Liver proteome of male cis-Apc/Smad4 intestinal-cancer mice versus wild-type littermates (rows 1–222 of 666)

Male cis-Apc+/Δ716 Smad4+/- mice spontaneously develop invasive intestinal carcinomas and cachexia. Their livers were compared with those of male wild-type littermates on a C57BL/6N background.

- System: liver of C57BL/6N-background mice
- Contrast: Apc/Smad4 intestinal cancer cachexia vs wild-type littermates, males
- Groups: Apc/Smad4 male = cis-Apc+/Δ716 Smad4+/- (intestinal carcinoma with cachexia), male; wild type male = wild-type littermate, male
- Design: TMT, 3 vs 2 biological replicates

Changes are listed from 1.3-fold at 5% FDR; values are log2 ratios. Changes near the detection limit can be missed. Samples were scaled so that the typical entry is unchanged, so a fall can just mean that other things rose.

Of 2565 proteins tested, 279 were higher and 387 lower in “Apc/Smad4 male” than in “wild type male”.

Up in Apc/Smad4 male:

| gene | protein name | log2 ratio |
| --- | --- | --- |
| Mt1 | Metallothionein-1 | +2.9 |
| Ppl | Periplakin | +2.1 |
| Mt2 | Metallothionein-2 | +1.9 |
| Ahsp | Alpha-hemoglobin-stabilizing protein | +1.9 |
| Hp | Haptoglobin | +1.7 |
| Rbm3 | RNA-binding protein 3 | +1.7 |
| Fabp5 | Fatty acid-binding protein 5 | +1.6 |
| Idi1 | Isopentenyl-diphosphate Delta-isomerase 1 | +1.6 |
| Saa2 | Serum amyloid A-2 protein | +1.5 |
| S100a9 | Protein S100-A9 | +1.5 |
| Fdps | Farnesyl pyrophosphate synthase | +1.4 |
| Tgm2 | Protein-glutamine gamma-glutamyltransferase 2 | +1.4 |
| Orm2 | Alpha-1-acid glycoprotein 2 | +1.4 |
| Apcs | Serum amyloid P-component | +1.3 |
| Orm1 | Alpha-1-acid glycoprotein 1 | +1.3 |
| A2m | Alpha-2-macroglobulin-P | +1.3 |
| Cyp51a1 | Lanosterol 14-alpha demethylase | +1.3 |
| Tapbpl | Tapasin-related protein | +1.2 |
| Sult1e1 | Sulfotransferase 1E1 | +1.2 |
| Dhcr7 | 7-dehydrocholesterol reductase | +1.2 |
| Abcd2 | ATP-binding cassette sub-family D member 2 | +1.2 |
| Serpina3m | Serine protease inhibitor A3M | +1.2 |
| Rbp1 | Retinol-binding protein 1 | +1.2 |
| Nsdhl | Sterol-4-alpha-carboxylate 3-dehydrogenase, decarboxylating | +1.1 |
| Fgg | Fibrinogen gamma chain | +1.1 |
| Tmem38b | Trimeric intracellular cation channel type B | +1.1 |
| Ggct | Gamma-glutamylcyclotransferase | +1.0 |
| Lcn2 | Neutrophil gelatinase-associated lipocalin | +1.0 |
| Clasp2 | CLIP-associating protein 2 | +1.0 |
| S100a11 | Protein S100-A11 | +1.0 |
| Serpina3n | Serine protease inhibitor A3N | +1.0 |
| Fgb | Fibrinogen beta chain | +1.0 |
| Ltf | Lactotransferrin | +1.0 |
| Hgsnat | Heparan-alpha-glucosaminide N-acetyltransferase | +1.0 |
| Mvk | Mevalonate kinase | +1.0 |
| H2bc1 | Histone H2B type 1-A | +1.0 |
| Isyna1 | Inositol-3-phosphate synthase 1 | +1.0 |
| Msmo1 | Methylsterol monooxygenase 1 | +1.0 |
| Parp3 | Protein mono-ADP-ribosyltransferase PARP3 | +0.9 |
| Ripk1 | Receptor-interacting serine/threonine-protein kinase 1 | +0.9 |
| Commd2 | COMM domain-containing protein 2 | +0.9 |
| Hpx | Hemopexin | +0.9 |
| Vtn | Vitronectin | +0.9 |
| Krt18 | Keratin, type I cytoskeletal 18 | +0.9 |
| Cd302 | CD302 antigen | +0.9 |
| Tfrc | Transferrin receptor protein 1 | +0.9 |
| Acnat2 | Acyl-coenzyme A amino acid N-acyltransferase 2 | +0.9 |
| Erg28 | Ergosterol biosynthetic protein 28 homolog | +0.9 |
| Eppk1 | Epiplakin | +0.9 |
| Mybbp1a | Myb-binding protein 1A | +0.9 |
| Krt8 | Keratin, type II cytoskeletal 8 | +0.9 |
| Ldha | L-lactate dehydrogenase A chain | +0.9 |
| Rdh11 | Retinol dehydrogenase 11 | +0.8 |
| Urad | 2-oxo-4-hydroxy-4-carboxy-5-ureidoimidazoline decarboxylase | +0.8 |
| Tagln2 | Transgelin-2 | +0.8 |
| Slc39a14 | Metal cation symporter ZIP14 | +0.8 |
| Rhot1 | Mitochondrial Rho GTPase 1 | +0.8 |
| Ngp | Neutrophilic granule protein | +0.8 |
| Hmgcs1 | Hydroxymethylglutaryl-CoA synthase, cytoplasmic | +0.8 |
| Ermp1 | Endoplasmic reticulum metallopeptidase 1 | +0.8 |
| Ssr3 | Translocon-associated protein subunit gamma | +0.8 |
| Fgl1 | Fibrinogen-like protein 1 | +0.8 |
| Rbm15 | RNA-binding protein 15 | +0.8 |
| Ambp | Protein AMBP | +0.8 |
| Taok3 | Serine/threonine-protein kinase TAO3 | +0.8 |
| Ralb | Ras-related protein Ral-B | +0.8 |
| Ablim1 | Actin-binding LIM protein 1 | +0.8 |
| Cyp17a1 | Steroid 17-alpha-hydroxylase/17,20 lyase | +0.8 |
| Coro1a | Coronin-1A | +0.8 |
| Ctsz | Cathepsin Z | +0.7 |
| Ppib | Peptidyl-prolyl cis-trans isomerase B | +0.7 |
| Prdx4 | Peroxiredoxin-4 | +0.7 |
| Pdia4 | Protein disulfide-isomerase A4 | +0.7 |
| Itgb3 | Integrin beta-3 | +0.7 |
| Arhgdib | Rho GDP-dissociation inhibitor 2 | +0.7 |
| Steap4 | Metalloreductase STEAP4 | +0.7 |
| Alkbh5 | RNA demethylase ALKBH5 | +0.7 |
| Calr | Calreticulin | +0.7 |
| Retreg3 | Reticulophagy regulator 3 | +0.7 |
| Rrbp1 | Ribosome-binding protein 1 | +0.7 |
| Rapgef4 | Rap guanine nucleotide exchange factor 4 | +0.7 |
| Sult1a1 | Sulfotransferase 1A1 | +0.7 |
| Lss | Lanosterol synthase | +0.7 |
| Golim4 | Golgi integral membrane protein 4 | +0.7 |
| H1-2 | Histone H1.2 | +0.7 |
| Calu | Calumenin | +0.7 |
| Pkm | Pyruvate kinase PKM | +0.7 |
| Tat | Tyrosine aminotransferase | +0.7 |
| Sh3bgrl | Adapter Sh3bgrl | +0.7 |
| H1-5 | Histone H1.5 | +0.7 |
| Atrx | Transcriptional regulator ATRX | +0.7 |
| Pdia6 | Protein disulfide-isomerase A6 | +0.7 |
| Tspan4 | Tetraspanin-4 | +0.7 |
| Hsp90b1 | Endoplasmin | +0.7 |
| Fdft1 | Squalene synthase | +0.6 |
| Itih3 | Inter-alpha-trypsin inhibitor heavy chain H3 | +0.6 |
| Fga | Fibrinogen alpha chain | +0.6 |
| Tmem97 | Sigma intracellular receptor 2 | +0.6 |
| Col1a1 | Collagen alpha-1(I) chain | +0.6 |
| Cp | Ceruloplasmin | +0.6 |
| Ostc | Oligosaccharyltransferase complex subunit OSTC | +0.6 |
| Dnah8 | Dynein axonemal heavy chain 8 | +0.6 |
| Cotl1 | Coactosin-like protein | +0.6 |
| H6pd | GDH/6PGL endoplasmic bifunctional protein | +0.6 |
| Stab2 | Stabilin-2 | +0.6 |
| Spcs1 | Signal peptidase complex subunit 1 | +0.6 |
| Manf | Mesencephalic astrocyte-derived neurotrophic factor | +0.6 |
| Hao1 | 2-Hydroxyacid oxidase 1 | +0.6 |
| F10 | Coagulation factor X | +0.6 |
| Aldoa | Fructose-bisphosphate aldolase A | +0.6 |
| Apoa4 | Apolipoprotein A-IV | +0.6 |

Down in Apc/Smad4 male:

| gene | protein | log2 ratio |
| --- | --- | --- |
| Mup1 | Major urinary protein 1 | -3.2 |
| Mup2 | Major urinary protein 2 | -2.9 |
| Ca3 | Carbonic anhydrase 3 | -2.6 |
| Mup20 | Major urinary protein 20 | -2.4 |
| Mup17 | Major urinary protein 17 | -2.3 |
| Slc25a45 | Solute carrier family 25 member 45 | -2.3 |
| Sult2a8 | Sulfotransferase 2A8 | -2.2 |
| Inmt | Indolethylamine N-methyltransferase | -2.1 |
| Cyp4a12a | Cytochrome P450 4A12A | -2.1 |
| Cyp4a12b | Cytochrome P450 4A12B | -2.0 |
| Nudt7 | Peroxisomal coenzyme A diphosphatase NUDT7 | -1.9 |
| Cyp2a5 | Cytochrome P450 2A5 | -1.9 |
| Cyp2a4 | Cytochrome P450 2A4 | -1.9 |
| Gsta2 | Glutathione S-transferase A2 | -1.8 |
| Ugt2b17 | UDP-glucuronosyltransferase 2B17 | -1.8 |
| Acaa1b | 3-ketoacyl-CoA thiolase B, peroxisomal | -1.7 |
| Cyp7b1 | Cytochrome P450 7B1 | -1.7 |
| Keg1 | Glycine N-acyltransferase-like protein Keg1 | -1.6 |
| Hpgd | 15-hydroxyprostaglandin dehydrogenase [NAD(+)] | -1.6 |
| Cyp4v2 | Cytochrome P450 4V2 | -1.6 |
| Me1 | NADP-dependent malic enzyme | -1.6 |
| Aldh3a2 | Aldehyde dehydrogenase family 3 member A2 | -1.5 |
| Hba | Hemoglobin subunit alpha | -1.5 |
| Cyp1a2 | Cytochrome P450 1A2 | -1.5 |
| Slco1a1 | Solute carrier organic anion transporter family member 1A1 | -1.5 |
| Hbb-b1 | Hemoglobin subunit beta-1 | -1.4 |
| Mup3 | Major urinary protein 3 | -1.4 |
| Rab5a | Ras-related protein Rab-5A | -1.4 |
| Ces1e | Carboxylesterase 1E | -1.4 |
| Aldh1a1 | Aldehyde dehydrogenase 1A1 | -1.4 |
| Acsl1 | Long-chain-fatty-acid--CoA ligase 1 | -1.4 |
| Fabp2 | Fatty acid-binding protein, intestinal | -1.3 |
| Gsta4 | Glutathione S-transferase A4 | -1.3 |
| Ifih1 | Interferon-induced helicase C domain-containing protein 1 | -1.3 |
| Clmn | Calmin | -1.3 |
| Cyp4a14 | Cytochrome P450 4A14 | -1.3 |
| Cyp4a10 | Cytochrome P450 4A10 | -1.3 |
| Cyp2c29 | Cytochrome P450 2C29 | -1.2 |
| Cyp2c55 | Cytochrome P450 2C55 | -1.2 |
| Etnppl | Ethanolamine-phosphate phospho-lyase | -1.2 |
| Ehhadh | Peroxisomal bifunctional enzyme | -1.2 |
| Cyp2c50 | Cytochrome P450 2C50 | -1.2 |
| Ephx2 | Bifunctional epoxide hydrolase 2 | -1.2 |
| Usp10 | Ubiquitin carboxyl-terminal hydrolase 10 | -1.2 |
| Cyp2c54 | Cytochrome P450 2C54 | -1.1 |
| Hsd3b3 | 3 beta-hydroxysteroid dehydrogenase/Delta 5-->4-isomerase type 3 | -1.1 |
| Serpina1a | Alpha-1-antitrypsin 1-1 | -1.1 |
| Hibadh | 3-hydroxyisobutyrate dehydrogenase, mitochondrial | -1.1 |
| Aox3 | Aldehyde oxidase 3 | -1.1 |
| Ttr | Transthyretin | -1.1 |
| Abat | 4-aminobutyrate aminotransferase, mitochondrial | -1.1 |
| Gpx1 | Glutathione peroxidase 1 | -1.1 |
| Nags | N-acetylglutamate synthase, mitochondrial | -1.1 |
| Cyp8b1 | 7-alpha-hydroxycholest-4-en-3-one 12-alpha-hydroxylase | -1.1 |
| Ces3a | Carboxylesterase 3A | -1.1 |
| Acot1 | Acyl-coenzyme A thioesterase 1 | -1.0 |
| Ttc39c | Tetratricopeptide repeat protein 39C | -1.0 |
| Otc | Ornithine transcarbamylase, mitochondrial | -1.0 |
| Ddah1 | N(G),N(G)-dimethylarginine dimethylaminohydrolase 1 | -1.0 |
| Oat | Ornithine aminotransferase, mitochondrial | -1.0 |
| Aadat | Kynurenine/alpha-aminoadipate aminotransferase, mitochondrial | -1.0 |
| Hsd3b5 | NADPH-dependent 3-keto-steroid reductase Hsd3b5 | -1.0 |
| Sord | Sorbitol dehydrogenase | -1.0 |
| Pah | Phenylalanine-4-hydroxylase | -1.0 |
| Gys2 | Glycogen [starch] synthase, liver | -1.0 |
| G6pc1 | Glucose-6-phosphatase catalytic subunit 1 | -1.0 |
| Hsd17b11 | Estradiol 17-beta-dehydrogenase 11 | -1.0 |
| Cyp2e1 | Cytochrome P450 2E1 | -1.0 |
| Cyp2c23 | Cytochrome P450 2C44 | -0.9 |
| Acsm3 | Acyl-coenzyme A synthetase ACSM3, mitochondrial | -0.9 |
| Fabp1 | Fatty acid-binding protein, liver | -0.9 |
| Gcat | 2-amino-3-ketobutyrate coenzyme A ligase, mitochondrial | -0.9 |
| Cyp2c37 | Cytochrome P450 2C37 | -0.9 |
| Apoc1 | Apolipoprotein C-I | -0.9 |
| Acox1 | Peroxisomal acyl-coenzyme A oxidase 1 | -0.9 |
| Ephx1 | Epoxide hydrolase 1 | -0.9 |
| Gstp1 | Glutathione S-transferase P 1 | -0.9 |
| Lonp2 | Lon protease homolog 2, peroxisomal | -0.9 |
| Cyp3a11 | Cytochrome P450 3A11 | -0.9 |
| Ca2 | Carbonic anhydrase 2 | -0.9 |
| Rida | 2-iminobutanoate/2-iminopropanoate deaminase | -0.9 |
| Cmbl | Carboxymethylenebutenolidase homolog | -0.9 |
| Slc4a1 | Band 3 anion transport protein | -0.9 |
| Slc22a1 | Solute carrier family 22 member 1 | -0.9 |
| Abcd3 | ATP-binding cassette sub-family D member 3 | -0.9 |
| Ces1f | Carboxylesterase 1F | -0.9 |
| Fndc3b | Fibronectin type III domain-containing protein 3B | -0.9 |
| Cnot1 | CCR4-NOT transcription complex subunit 1 | -0.9 |
| Ethe1 | Persulfide dioxygenase ETHE1, mitochondrial | -0.9 |
| Hpd | 4-hydroxyphenylpyruvate dioxygenase | -0.8 |
| Akr1c6 | Estradiol 17 beta-dehydrogenase 5 | -0.8 |
| Coq8a | Atypical kinase COQ8A, mitochondrial | -0.8 |
| Flot1 | Flotillin-1 | -0.8 |
| Hgd | Homogentisate 1,2-dioxygenase | -0.8 |
| Arl6ip1 | ADP-ribosylation factor-like protein 6-interacting protein 1 | -0.8 |
| Cat | Catalase | -0.8 |
| Cyp2b19 | Cytochrome P450 2B19 | -0.8 |
| Pklr | Pyruvate kinase PKLR | -0.8 |
| Ak2 | Adenylate kinase 2, mitochondrial | -0.8 |
| Gcdh | Glutaryl-CoA dehydrogenase, mitochondrial | -0.8 |
| Ces3b | Carboxylesterase 3B | -0.8 |
| Serpinb1a | Leukocyte elastase inhibitor A | -0.8 |
| Serpina1d | Alpha-1-antitrypsin 1-4 | -0.8 |
| Cth | Cystathionine gamma-lyase | -0.8 |
| Serpina1b | Alpha-1-antitrypsin 1-2 | -0.8 |
| Gstm1 | Glutathione S-transferase Mu 1 | -0.8 |
| Aox1 | Aldehyde oxidase 1 | -0.8 |
| Aldh7a1 | Alpha-aminoadipic semialdehyde dehydrogenase | -0.8 |
| Slc25a10 | Mitochondrial dicarboxylate carrier | -0.8 |
| Slmap | Sarcolemmal membrane-associated protein | -0.8 |
| Alb | Albumin | -0.8 |

Several enzymes of cholesterol synthesis are higher, among them Idi1, Fdps, Cyp51a1, Dhcr7, Nsdhl and Hmgcs1, alongside acute-phase proteins and metallothioneins. Male-biased major urinary proteins fall several-fold. Lower haemoglobin chains with higher alpha-haemoglobin-stabilizing protein suggest differences in the blood and erythroid-cell content of the liver rather than a change within hepatocytes.